C3 Uncharacterized protein in Gallus gallus

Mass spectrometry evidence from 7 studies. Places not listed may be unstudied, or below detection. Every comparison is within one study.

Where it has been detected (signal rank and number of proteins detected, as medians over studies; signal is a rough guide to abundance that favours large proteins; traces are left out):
blood plasma | rank 16 of 160 (1 study)
egg yolk | rank 17 of 58 (1 study)
bursa of Fabricius (Gallus gallus with Reticuloendotheliosis virus) | rank 440 of 5600 (1 study)
midbrain | rank 1900 of 5800 (1 study)
chondrogenic micromass culture | rank 2100 of 5900 (1 study)

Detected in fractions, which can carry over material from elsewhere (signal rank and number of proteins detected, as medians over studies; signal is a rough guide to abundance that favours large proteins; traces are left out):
egg yolk, extracellular vesicles | rank 10 of 290 (2 studies, 6 to 14)

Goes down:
chondrogenic micromass cultures from chicken embryonic limb bud chondroprogenitor cells | day 6 vs day 1 of chondrogenic culture | 3.7× (n=3)